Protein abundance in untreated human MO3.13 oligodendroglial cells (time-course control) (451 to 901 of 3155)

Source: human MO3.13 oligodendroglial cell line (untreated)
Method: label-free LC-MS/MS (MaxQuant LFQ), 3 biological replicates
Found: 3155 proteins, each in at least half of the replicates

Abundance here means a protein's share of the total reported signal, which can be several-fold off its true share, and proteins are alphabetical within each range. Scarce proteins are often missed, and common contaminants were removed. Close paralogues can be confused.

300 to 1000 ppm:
gene_name,accession,protein_name
AHSA1,O95433,Activator of 90 kDa heat shock protein ATPase homolog 1
AK2,P54819,"Adenylate kinase 2, mitochondrial"
AKR1A1,P14550,Aldo-keto reductase family 1 member A1
ALDH18A1,P54886,Delta-1-pyrroline-5-carboxylate synthase
AP2A2,O94973,AP-2 complex subunit alpha-2
ARHGDIA,P52565,Rho GDP-dissociation inhibitor 1
ATP5F1C,P36542,"ATP synthase F(1) complex subunit gamma, mitochondrial"
ATP6V1A,P38606,V-type proton ATPase catalytic subunit A
ATXN10,Q9UBB4,Ataxin-10
BAG6,P46379,Large proline-rich protein BAG6
BSG,P35613,Basigin
BUB3,O43684,Mitotic checkpoint protein BUB3
BZW1,Q7L1Q6,eIF5-mimic protein 2
BZW2,Q9Y6E2,eIF5-mimic protein 1
CAD,P27708,Multifunctional protein CAD
CAP2,P40123,Adenylyl cyclase-associated protein 2
CBX3,Q13185,Chromobox protein homolog 3
CBX5,P45973,Chromobox protein homolog 5
CDC37,Q16543,Hsp90 co-chaperone Cdc37
CDKN2A/CDKN2B,P42771,Cyclin-dependent kinase inhibitor 2A
CELF2,O95319,CUGBP Elav-like family member 2
CHD4,Q14839,Chromodomain-helicase-DNA-binding protein 4
COLGALT1,Q8NBJ5,Procollagen galactosyltransferase 1
CSNK2A1/CSNK2A3,P68400,Casein kinase II subunit alpha
CTNNA1,P35221,Catenin alpha-1
CTNNB1,P35222,Catenin beta-1
CYB5R3,P00387,NADH-cytochrome b5 reductase 3
CYC1,P08574,"Cytochrome c1, heme protein, mitochondrial"
DDAH1,O94760,"N(G),N(G)-dimethylarginine dimethylaminohydrolase 1"
DDX18,Q9NVP1,ATP-dependent RNA helicase DDX18
DNM2,P50570,Dynamin-2
EHD1,Q9H4M9,EH domain-containing protein 1
EIF3H,O15372,Eukaryotic translation initiation factor 3 subunit H
EIF4H,Q15056,Eukaryotic translation initiation factor 4H
EIF6,P56537,Eukaryotic translation initiation factor 6
ELAC2,Q9BQ52,Zinc phosphodiesterase ELAC protein 2
ERLIN2,O94905,Erlin-2
ERP44,Q9BS26,Endoplasmic reticulum resident protein 44
FAF2,Q96CS3,FAS-associated factor 2
FARSA,Q9Y285,Phenylalanine--tRNA ligase alpha subunit
FDFT1,P37268,Squalene synthase
FUBP3,Q96I24,Far upstream element-binding protein 3
G6PD,P11413,Glucose-6-phosphate 1-dehydrogenase
GLS,O94925,"Glutaminase kidney isoform, mitochondrial"
GLUD1/GLUD2,P00367,"Glutamate dehydrogenase 1, mitochondrial"
GNB2,P62879,Guanine nucleotide-binding protein G(I)/G(S)/G(T) subunit beta-2
GPD2,P43304,"Glycerol-3-phosphate dehydrogenase, mitochondrial"
GSTO1,P78417,Glutathione S-transferase omega-1
GTPBP4,Q9BZE4,GTP-binding protein 4
H2AC14/H2AC12/H2AJ/…,Q99878,Histone H2A type 1-J
HADHA,P40939,"Trifunctional enzyme subunit alpha, mitochondrial"
HAT1,O14929,Histone acetyltransferase type B catalytic subunit
HDAC2,Q92769,Histone deacetylase 2
HINT1,P49773,Adenosine 5'-monophosphoramidase HINT1
HMGCS1,Q01581,"Hydroxymethylglutaryl-CoA synthase, cytoplasmic"
HNRNPH3,P31942,Heterogeneous nuclear ribonucleoprotein H3
HNRNPUL1,Q9BUJ2,Heterogeneous nuclear ribonucleoprotein U-like protein 1
IDH2,P48735,"Isocitrate dehydrogenase [NADP], mitochondrial"
ILK,Q13418,Scaffold protein ILK
ILKAP,Q9H0C8,Integrin-linked kinase-associated serine/threonine phosphatase 2C
IMMT,Q16891,MICOS complex subunit MIC60
KCTD12,Q96CX2,BTB/POZ domain-containing protein KCTD12
KIF5B,P33176,Kinesin-1 heavy chain
LAMB1,P07942,Laminin subunit beta-1
LIMS1,P48059,LIM and senescent cell antigen-like-containing domain protein 1
LTA4H,P09960,Leukotriene A-4 hydrolase
MAGOHB,Q96A72,Protein mago nashi homolog 2
MARS1,P56192,"Methionine--tRNA ligase, cytoplasmic"
MTREX,P42285,Exosome RNA helicase MTR4
MYL12A/MYL12B,P19105,Myosin regulatory light chain 12A
NAT10,Q9H0A0,RNA cytidine acetyltransferase
NRDC,O43847,Nardilysin
NUBP2,Q9Y5Y2,Cytosolic Fe-S cluster assembly factor NUBP2
NUP93,Q8N1F7,Nuclear pore complex protein Nup93
OAT,P04181,"Ornithine aminotransferase, mitochondrial"
PAK2,Q13177,Serine/threonine-protein kinase PAK 2
PDCD6IP,Q8WUM4,Programmed cell death 6-interacting protein
PDLIM5,Q96HC4,PDZ and LIM domain protein 5
PLOD1,Q02809,"Procollagen-lysine,2-oxoglutarate 5-dioxygenase 1"
PLOD3,O60568,Multifunctional procollagen lysine hydroxylase and glycosyltransferase LH3
POLR2B,P30876,DNA-directed RNA polymerase II subunit RPB2
PPP2R2A,P63151,Serine/threonine-protein phosphatase 2A 55 kDa regulatory subunit B alpha isoform
PREP,P48147,Prolyl endopeptidase
PRMT5,O14744,Protein arginine N-methyltransferase 5
PSMA3,P25788,Proteasome subunit alpha type-3
PSMB3,P49720,Proteasome subunit beta type-3
PSMD12,O00232,26S proteasome non-ATPase regulatory subunit 12
PSMD3,O43242,26S proteasome non-ATPase regulatory subunit 3
PSMD7,P51665,26S proteasome non-ATPase regulatory subunit 7
PSME3,P61289,Proteasome activator complex subunit 3
PYGL,P06737,"Glycogen phosphorylase, liver form"
RAB6A,P20340,Ras-related protein Rab-6A
RAD23B,P54727,UV excision repair protein RAD23 homolog B
RALY,Q9UKM9,RNA-binding protein Raly
RANBP2,P49792,E3 SUMO-protein ligase RanBP2
RNH1,P13489,Ribonuclease inhibitor
RPA1,P27694,Replication protein A 70 kDa DNA-binding subunit
RPL10,P27635,Large ribosomal subunit protein uL16
RPS17,P08708,Small ribosomal subunit protein eS17
SAE1,Q9UBE0,SUMO-activating enzyme subunit 1
SCRN1,Q12765,Secernin-1
SEC23A,Q15436,Protein transport protein Sec23A
SEC31A,O94979,Protein transport protein Sec31A
SF3A3,Q12874,Splicing factor 3A subunit 3
SF3B2,Q13435,Splicing factor 3B subunit 2
SLC25A13,Q9UJS0,"Electrogenic aspartate/glutamate antiporter SLC25A13, mitochondrial"
SLC25A6,P12236,ADP/ATP translocase 3
SMARCA5,O60264,SWI/SNF-related matrix-associated actin-dependent regulator of chromatin subfamily A member 5
SMC2,O95347,Structural maintenance of chromosomes protein 2
SMC4,Q9NTJ3,Structural maintenance of chromosomes protein 4
SNRPA,P09012,U1 small nuclear ribonucleoprotein A
SNRPB/SNRPN,P14678,Small nuclear ribonucleoprotein-associated proteins B and B'
SNRPD1,P62314,Small nuclear ribonucleoprotein Sm D1
SNU13,P55769,NHP2-like protein 1
SRI,P30626,Sorcin
ST13/ST13P4/ST13P5,P50502,Hsc70-interacting protein
TAGLN2,P37802,Transgelin-2
TECR,Q9NZ01,Very-long-chain enoyl-CoA reductase
TMEM43,Q9BTV4,Transmembrane protein 43
TMX1,Q9H3N1,Thioredoxin-related transmembrane protein 1
TPM3,P06753,Tropomyosin alpha-3 chain
TPR,P12270,Nucleoprotein TPR
TSN,Q15631,Translin
TUBA4A,P68366,Tubulin alpha-4A chain
U2AF2,P26368,Splicing factor U2AF 65 kDa subunit
UBE2I,P63279,SUMO-conjugating enzyme UBC9
UBE2N,P61088,Ubiquitin-conjugating enzyme E2 N
UBQLN1,Q9UMX0,Ubiquilin-1
UGDH,O60701,UDP-glucose 6-dehydrogenase
UGGT1,Q9NYU2,UDP-glucose:glycoprotein glucosyltransferase 1
USP7,Q93009,Ubiquitin carboxyl-terminal hydrolase 7
WARS1,P23381,"Tryptophan--tRNA ligase, cytoplasmic"
YARS1,P54577,"Tyrosine--tRNA ligase, cytoplasmic"

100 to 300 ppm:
gene,accession,name
AASDHPPT,Q9NRN7,L-aminoadipate-semialdehyde dehydrogenase-phosphopantetheinyl transferase
ABCF1,Q8NE71,ATP-binding cassette sub-family F member 1
ABCF2,Q9UG63,ATP-binding cassette sub-family F member 2
ACOT7,O00154,Cytosolic acyl coenzyme A thioester hydrolase
ACSL3,O95573,Fatty acid CoA ligase Acsl3
ACTL6A,O96019,Actin-like protein 6A
ACTR1A,P61163,Alpha-centractin
ADAR,P55265,Double-stranded RNA-specific adenosine deaminase
ADH5,P11766,Alcohol dehydrogenase class-3
ADSL,P30566,Adenylosuccinate lyase
ADSS2,P30520,Adenylosuccinate synthetase isozyme 2
AGPS,O00116,"Alkyldihydroxyacetonephosphate synthase, peroxisomal"
AHCYL1,O43865,S-adenosylhomocysteine hydrolase-like protein 1
AIMP1,Q12904,Aminoacyl tRNA synthase complex-interacting multifunctional protein 1
AK1,P00568,Adenylate kinase isoenzyme 1
ALDH1B1,P30837,"Aldehyde dehydrogenase X, mitochondrial"
ALDH7A1,P49419,Alpha-aminoadipic semialdehyde dehydrogenase
ALDH9A1,P49189,4-trimethylaminobutyraldehyde dehydrogenase
AP1G1,O43747,AP-1 complex subunit gamma-1
AP2M1,Q96CW1,AP-2 complex subunit mu
API5,Q9BZZ5,Apoptosis inhibitor 5
APMAP,Q9HDC9,Adipocyte plasma membrane-associated protein
ARHGEF2,Q92974,Rho guanine nucleotide exchange factor 2
ARPC1A,Q92747,Actin-related protein 2/3 complex subunit 1A
ARPC1B,O15143,Actin-related protein 2/3 complex subunit 1B
ARPC3,O15145,Actin-related protein 2/3 complex subunit 3
ARPC4,P59998,Actin-related protein 2/3 complex subunit 4
ASNS,P08243,Asparagine synthetase [glutamine-hydrolyzing]
ATP1B3,P54709,Sodium/potassium-transporting ATPase subunit beta-3
ATP2B1,P20020,Plasma membrane calcium-transporting ATPase 1
ATP5PD,O75947,"ATP synthase peripheral stalk subunit d, mitochondrial"
ATP6V1B2,P21281,"V-type proton ATPase subunit B, brain isoform"
BAZ1B,Q9UIG0,Tyrosine-protein kinase BAZ1B
BCCIP,Q9P287,BRCA2 and CDKN1A-interacting protein
BIN1,O00499,Myc box-dependent-interacting protein 1
BRIX1,Q8TDN6,Ribosome biogenesis protein BRX1 homolog
CAPN1,P07384,Calpain-1 catalytic subunit
CAPN2,P17655,Calpain-2 catalytic subunit
CAPNS1,P04632,Calpain small subunit 1
CARS1,P49589,"Cysteine--tRNA ligase, cytoplasmic"
CBS,P35520,Cystathionine beta-synthase
CDC5L,Q99459,Cell division cycle 5-like protein
CFL2,Q9Y281,Cofilin-2
CKAP5,Q14008,Cytoskeleton-associated protein 5
CLIC4,Q9Y696,Chloride intracellular channel protein 4
CMPK1,P30085,UMP-CMP kinase
CNDP2,Q96KP4,Cytosolic non-specific dipeptidase
CNN2,Q99439,Calponin-2
CNOT1,A5YKK6,CCR4-NOT transcription complex subunit 1
COL14A1,Q05707,Collagen alpha-1(XIV) chain
COMT,P21964,Catechol O-methyltransferase
COPE,O14579,Coatomer subunit epsilon
COPS2,P61201,COP9 signalosome complex subunit 2
COPS3,Q9UNS2,COP9 signalosome complex subunit 3
COPS5,Q92905,COP9 signalosome complex subunit 5
CORO1B,Q9BR76,Coronin-1B
COX4I1,P13073,"Cytochrome c oxidase subunit 4 isoform 1, mitochondrial"
CPSF6,Q16630,Cleavage and polyadenylation specificity factor subunit 6
CRABP2,P29373,Cellular retinoic acid-binding protein 2
CRTAP,O75718,Cartilage-associated protein
CRYZ,Q08257,Quinone oxidoreductase
CSNK2A2,P19784,Casein kinase II subunit alpha'
CSNK2B,P67870,Casein kinase II subunit beta
CTBP1,Q13363,C-terminal-binding protein 1
CTHRC1,Q96CG8,Collagen triple helix repeat-containing protein 1
CYB5B,O43169,Cytochrome b5 type B
CYP51A1,Q16850,Lanosterol 14-alpha demethylase
DARS2,Q6PI48,"Aspartate--tRNA ligase, mitochondrial"
DAZAP1,Q96EP5,DAZ-associated protein 1
DCTN1,Q14203,Dynactin subunit 1
DCTN2,Q13561,Dynactin subunit 2
DDX19A,Q9NUU7,ATP-dependent RNA helicase DDX19A
DDX27,Q96GQ7,Probable ATP-dependent RNA helicase DDX27
DDX42,Q86XP3,ATP-dependent RNA helicase DDX42
DDX6,P26196,Probable ATP-dependent RNA helicase DDX6
DES,P17661,Desmin
DHX30,Q7L2E3,ATP-dependent RNA helicase DHX30
DIAPH1,O60610,Protein diaphanous homolog 1
DKC1,O60832,H/ACA ribonucleoprotein complex subunit DKC1
DLD,P09622,"Dihydrolipoyl dehydrogenase, mitochondrial"
DNAJC7,Q99615,DnaJ homolog subfamily C member 7
DNM1L,O00429,Dynamin-1-like protein
DRG1,Q9Y295,Developmentally-regulated GTP-binding protein 1
DSTN,P60981,Destrin
DUT,P33316,"Deoxyuridine 5'-triphosphate nucleotidohydrolase, mitochondrial"
DYNLL1,P63167,"Dynein light chain 1, cytoplasmic"
DYSF,O75923,Dysferlin
ECHS1,P30084,"Enoyl-CoA hydratase, mitochondrial"
EDC4,Q6P2E9,Enhancer of mRNA-decapping protein 4
EIF2A,Q9BY44,Eukaryotic translation initiation factor 2A
EIF2AK2,P19525,"Interferon-induced, double-stranded RNA-activated protein kinase"
EIF2B3,Q9NR50,Translation initiation factor eIF2B subunit gamma
EIF2B4,Q9UI10,Translation initiation factor eIF2B subunit delta
EIF3G,O75821,Eukaryotic translation initiation factor 3 subunit G
EIF3K,Q9UBQ5,Eukaryotic translation initiation factor 3 subunit K
EIF4A2,Q14240,Eukaryotic initiation factor 4A-II
EIF5,P55010,Eukaryotic translation initiation factor 5
ELOB,Q15370,Elongin-B
ELOC,Q15369,Elongin-C
EML4,Q9HC35,Echinoderm microtubule-associated protein-like 4
EPB41L3,Q9Y2J2,Band 4.1-like protein 3
ERH,P84090,Enhancer of rudimentary homolog
ESYT1,Q9BSJ8,Extended synaptotagmin-1
ETFA,P13804,"Electron transfer flavoprotein subunit alpha, mitochondrial"
EZR,P15311,Ezrin
FEN1,P39748,Flap endonuclease 1
FERMT2,Q96AC1,Fermitin family homolog 2
FH,P07954,"Fumarate hydratase, mitochondrial"
FKBP10,Q96AY3,Peptidyl-prolyl cis-trans isomerase FKBP10
FLII,Q13045,Protein flightless-1 homolog
FUBP1,Q96AE4,Far upstream element-binding protein 1
FXR1,P51114,RNA-binding protein FXR1
G3BP2,Q9UN86,Ras GTPase-activating protein-binding protein 2
GATM,P50440,"Glycine amidinotransferase, mitochondrial"
GBF1,Q92538,Golgi-specific brefeldin A-resistance guanine nucleotide exchange factor 1
GNL1,P36915,Guanine nucleotide-binding protein-like 1
GNL3,Q9BVP2,Guanine nucleotide-binding protein-like 3
GOT1,P17174,"Aspartate aminotransferase, cytoplasmic"
GRWD1,Q9BQ67,Glutamate-rich WD repeat-containing protein 1
GSTM3,P21266,Glutathione S-transferase Mu 3
GTF3C1,Q12789,General transcription factor 3C polypeptide 1
H2BC13/H2BC14/H2BC15/…,Q99880,Histone H2B type 1-L
HACD3,Q9P035,Very-long-chain (3R)-3-hydroxyacyl-CoA dehydratase 3
HADHB,P55084,"Trifunctional enzyme subunit beta, mitochondrial"
HARS1,P12081,"Histidine--tRNA ligase, cytoplasmic"
HCFC1,P51610,Host cell factor 1
HEATR1,Q9H583,HEAT repeat-containing protein 1
HK2,P52789,Hexokinase-2
HSP90AB4P,Q58FF6,Putative heat shock protein HSP 90-beta 4
HSPA4L,O95757,Heat shock 70 kDa protein 4L
HUWE1,Q7Z6Z7,E3 ubiquitin-protein ligase HUWE1
IARS2,Q9NSE4,"Isoleucine--tRNA ligase, mitochondrial"
IDE,P14735,Insulin-degrading enzyme
IDH1,O75874,Isocitrate dehydrogenase [NADP] cytoplasmic
IGF2BP3,O00425,Insulin-like growth factor 2 mRNA-binding protein 3
ISYNA1,Q9NPH2,Inositol-3-phosphate synthase 1
ITGB1,P05556,Integrin beta-1
KDM1A,O60341,Lysine-specific histone demethylase 1A
KHDRBS1,Q07666,"KH domain-containing, RNA-binding, signal transduction-associated protein 1"
KLC1,Q07866,Kinesin light chain 1
KPNA3,O00505,Importin subunit alpha-4
KPNA4,O00629,Importin subunit alpha-3
KPNA6,O60684,Importin subunit alpha-7
KTN1,Q86UP2,Kinectin
LAMC1,P11047,Laminin subunit gamma-1
LARP1,Q6PKG0,La-related protein 1
LBR,Q14739,Delta(14)-sterol reductase LBR
LMAN1,P49257,Protein ERGIC-53
LMNB2,Q03252,Lamin-B2
LONP1,P36776,"Lon protease homolog, mitochondrial"
LRRC47,Q8N1G4,Leucine-rich repeat-containing protein 47
MAT2B,Q9NZL9,Methionine adenosyltransferase 2 subunit beta
MCMBP,Q9BTE3,Mini-chromosome maintenance complex-binding protein
MCTS1,Q9ULC4,Malignant T-cell-amplified sequence 1
MEST,Q5EB52,Mesoderm-specific transcript homolog protein
METAP2,P50579,Methionine aminopeptidase 2
MOGS,Q13724,Mannosyl-oligosaccharide glucosidase
MRTO4,Q9UKD2,mRNA turnover protein 4 homolog
MSH2,P43246,DNA mismatch repair protein Msh2
MSH6,P52701,DNA mismatch repair protein Msh6
MTA2,O94776,Metastasis-associated protein MTA2
MTPN,P58546,Myotrophin
MYDGF,Q969H8,Myeloid-derived growth factor
MYG1,Q9HB07,MYG1 exonuclease
MYH10,P35580,Myosin-10
MYL1,P05976,"Myosin light chain 1/3, skeletal muscle isoform"
NAA50,Q9GZZ1,N-alpha-acetyltransferase 50
NANS,Q9NR45,N-acetylneuraminate-9-phosphate synthase
NAP1L4,Q99733,Nucleosome assembly protein 1-like 4
NCAPG,Q9BPX3,Condensin complex subunit 3
NCAPH,Q15003,Condensin complex subunit 2
NCL,P19338,Nucleolin
NDRG3,Q9UGV2,Protein NDRG3
NDUFS1,P28331,"NADH-ubiquinone oxidoreductase 75 kDa subunit, mitochondrial"
NGFR,P08138,Tumor necrosis factor receptor superfamily member 16
NMT1,P30419,Glycylpeptide N-tetradecanoyltransferase 1
NOMO2/NOMO3/NOMO1,Q5JPE7,BOS complex subunit NOMO2
NOP2,P46087,28S rRNA (cytosine(4447)-C(5))-methyltransferase
NSF,P46459,Vesicle-fusing ATPase
NSUN2,Q08J23,RNA cytosine C(5)-methyltransferase NSUN2
NT5DC1,Q5TFE4,5'-nucleotidase domain-containing protein 1
NUDT5,Q9UKK9,ADP-sugar pyrophosphatase
NUMA1,Q14980,Nuclear mitotic apparatus protein 1
NUP133,Q8WUM0,Nuclear pore complex protein Nup133
NUP155,O75694,Nuclear pore complex protein Nup155
NUP205,Q92621,Nuclear pore complex protein Nup205
NUP98,P52948,Nuclear pore complex protein Nup98-Nup96
OTUB1,Q96FW1,Ubiquitin thioesterase OTUB1
P4HA1,P13674,Prolyl 4-hydroxylase subunit alpha-1
PAFAH1B3,Q15102,Platelet-activating factor acetylhydrolase IB subunit alpha1
PAPSS1,O43252,Bifunctional 3'-phosphoadenosine 5'-phosphosulfate synthase 1
PARVA,Q9NVD7,Alpha-parvin
PDCD11,Q14690,Protein RRP5 homolog
PDCD6,O75340,Programmed cell death protein 6
PDLIM7,Q9NR12,PDZ and LIM domain protein 7
PEBP1,P30086,Phosphatidylethanolamine-binding protein 1
PEPD,P12955,Xaa-Pro dipeptidase
PES1,O00541,Pescadillo homolog
PFKP,Q01813,"ATP-dependent 6-phosphofructokinase, platelet type"
PFN2,P35080,Profilin-2
PGM1,P36871,Phosphoglucomutase-1
PITPNB,P48739,Phosphatidylinositol transfer protein beta isoform
PMPCB,O75439,Mitochondrial-processing peptidase subunit beta
PNP,P00491,Purine nucleoside phosphorylase
PNPT1,Q8TCS8,"Polyribonucleotide nucleotidyltransferase 1, mitochondrial"
PPAT,Q06203,Amidophosphoribosyltransferase
PPP1CB,P62140,Serine/threonine-protein phosphatase PP1-beta catalytic subunit
PPP3CA,Q08209,Protein phosphatase 3 catalytic subunit alpha
PRKACA,P17612,cAMP-dependent protein kinase catalytic subunit alpha
PRPF4,O43172,U4/U6 small nuclear ribonucleoprotein Prp4
PRPF6,O94906,Pre-mRNA-processing factor 6
PRPS1/PRPS2/PRPS1L1,P60891,Ribose-phosphate pyrophosphokinase 1
PSMB2,P49721,Proteasome subunit beta type-2
PSMB4,P28070,Proteasome subunit beta type-4
PSMD14,O00487,26S proteasome non-ATPase regulatory subunit 14
PSMD4,P55036,26S proteasome non-ATPase regulatory subunit 4
PSMD5,Q16401,26S proteasome non-ATPase regulatory subunit 5
PSMD6,Q15008,26S proteasome non-ATPase regulatory subunit 6
PSPC1,Q8WXF1,Paraspeckle component 1
PYCR1,P32322,"Pyrroline-5-carboxylate reductase 1, mitochondrial"
QPRT,Q15274,Nicotinate-nucleotide pyrophosphorylase [carboxylating]
RAC1/RAC3/RAC2,P63000,Ras-related C3 botulinum toxin substrate 1
RAE1,P78406,mRNA export factor RAE1
RAP1B/RAP1BL,P61224,Ras-related protein Rap-1b
RAP1GDS1,P52306,Rap1 GTPase-GDP dissociation stimulator 1
RAVER1,Q8IY67,Ribonucleoprotein PTB-binding 1
RBM12,Q9NTZ6,RNA-binding protein 12
RBM39,Q14498,RNA-binding protein 39
RO60,P10155,RNA-binding protein RO60
RPIA,P49247,Ribose-5-phosphate isomerase
RPL13,P26373,Large ribosomal subunit protein eL13
RPL23,P62829,Large ribosomal subunit protein uL14
RPL27A,P46776,Large ribosomal subunit protein uL15
RPS13,P62277,Small ribosomal subunit protein uS15
RPS20,P60866,Small ribosomal subunit protein uS10
RPS21,P63220,Small ribosomal subunit protein eS21
RPS24,P62847,Small ribosomal subunit protein eS24
RRP12,Q5JTH9,RRP12-like protein
RRP1B,Q14684,Ribosomal RNA processing protein 1 homolog B
RTRAF,Q9Y224,"RNA transcription, translation and transport factor protein"
SAMM50,Q9Y512,Sorting and assembly machinery component 50 homolog
SBDS,Q9Y3A5,Ribosome maturation protein SBDS
SCP2,P22307,Sterol carrier protein 2
SDCBP,O00560,Syntenin-1
SDHA,P31040,"Succinate dehydrogenase [ubiquinone] flavoprotein subunit, mitochondrial"
SEC13,P55735,Protein SEC13 homolog
SET/SETSIP,Q01105,Protein SET
SFXN1,Q9H9B4,Sideroflexin-1
SGTA,O43765,Small glutamine-rich tetratricopeptide repeat-containing protein alpha
SLC25A11,Q02978,Mitochondrial 2-oxoglutarate/malate carrier protein
SLC25A24,Q6NUK1,Mitochondrial adenyl nucleotide antiporter SLC25A24
SMARCA4,P51532,SWI/SNF-related matrix-associated actin-dependent regulator of chromatin subfamily A member 4
SMARCC1,Q92922,SWI/SNF complex subunit SMARCC1
SMC1A,Q14683,Structural maintenance of chromosomes protein 1A
SMC3,Q9UQE7,Structural maintenance of chromosomes protein 3
SMS,P52788,Spermine synthase
SMU1,Q2TAY7,WD40 repeat-containing protein SMU1
SNRNP40,Q96DI7,U5 small nuclear ribonucleoprotein 40 kDa protein
SNRPA1,P09661,U2 small nuclear ribonucleoprotein A'
SNRPE,P62304,Small nuclear ribonucleoprotein E
SNRPF,P62306,Small nuclear ribonucleoprotein F
SNX1,Q13596,Sorting nexin-1
SOD1,P00441,Superoxide dismutase [Cu-Zn]
SOD2,P04179,"Superoxide dismutase [Mn], mitochondrial"
SPARC,P09486,SPARC
SPATS2L,Q9NUQ6,SPATS2-like protein
SRP9,P49458,Signal recognition particle 9 kDa protein
SRPRB,Q9Y5M8,Signal recognition particle receptor subunit beta
SRRT,Q9BXP5,Serrate RNA effector molecule homolog
SSR4,P51571,Translocon-associated protein subunit delta
STAT1,P42224,Signal transducer and activator of transcription 1-alpha/beta
STT3A,P46977,Dolichyl-diphosphooligosaccharide--protein glycosyltransferase subunit STT3A
SUCLA2,Q9P2R7,"Succinate--CoA ligase [ADP-forming] subunit beta, mitochondrial"
SURF4,O15260,Surfeit locus protein 4
TARDBP,Q13148,TAR DNA-binding protein 43
TCERG1,O14776,Transcription elongation regulator 1
TIA1,P31483,Cytotoxic granule associated RNA binding protein TIA1
TIMM44,O43615,Mitochondrial import inner membrane translocase subunit TIM44
TK1,P04183,"Thymidine kinase, cytosolic"
TMED10,P49755,Transmembrane emp24 domain-containing protein 10
TMED9,Q9BVK6,Transmembrane emp24 domain-containing protein 9
TMEM33,P57088,Transmembrane protein 33
TOMM34,Q15785,Mitochondrial import receptor subunit TOM34
TOMM40,O96008,Mitochondrial import receptor subunit TOM40 homolog
TRIP12,Q14669,E3 ubiquitin-protein ligase TRIP12
TRIP13,Q15645,Pachytene checkpoint protein 2 homolog
TUBB3,Q13509,Tubulin beta-3 chain
TUBG1/TUBG2,P23258,Tubulin gamma-1 chain
TWF2,Q6IBS0,Twinfilin-2
TXNL1,O43396,Thioredoxin-like protein 1
TXNRD1,Q16881,"Thioredoxin reductase 1, cytoplasmic"
UBA2,Q9UBT2,SUMO-activating enzyme subunit 2
UBA6,A0AVT1,Ubiquitin-like modifier-activating enzyme 6
UBE2C,O00762,Ubiquitin-conjugating enzyme E2 C
UBE2D2/UBE2D3,P62837,Ubiquitin-conjugating enzyme E2 D2
UBE2K,P61086,Ubiquitin-conjugating enzyme E2 K
UBE2M,P61081,NEDD8-conjugating enzyme Ubc12
UBE2V1,Q13404,Ubiquitin-conjugating enzyme E2 variant 1
UBR4,Q5T4S7,E3 ubiquitin-protein ligase UBR4
UGP2,Q16851,UTP--glucose-1-phosphate uridylyltransferase
UROD,P06132,Uroporphyrinogen decarboxylase
USP10,Q14694,Ubiquitin carboxyl-terminal hydrolase 10
USP39,Q53GS9,Ubiquitin carboxyl-terminal hydrolase 39
USP5,P45974,Ubiquitin carboxyl-terminal hydrolase 5
UTP4,Q969X6,U3 small nucleolar RNA-associated protein 4 homolog
VASP,P50552,Vasodilator-stimulated phosphoprotein
VAT1,Q99536,Synaptic vesicle membrane protein VAT-1 homolog
VPS35,Q96QK1,Vacuolar protein sorting-associated protein 35
WDR12,Q9GZL7,Ribosome biogenesis protein WDR12
WDR77,Q9BQA1,Methylosome protein WDR77
XPO5,Q9HAV4,Exportin-5
XPO7,Q9UIA9,Exportin-7
XRN2,Q9H0D6,5'-3' exoribonuclease 2
YKT6,O15498,Synaptobrevin homolog YKT6
YWHAB,P31946,14-3-3 protein beta/alpha
YWHAQ,P27348,14-3-3 protein theta
ZFR,Q96KR1,Zinc finger RNA-binding protein
ZNF326,Q5BKZ1,DBIRD complex subunit ZNF326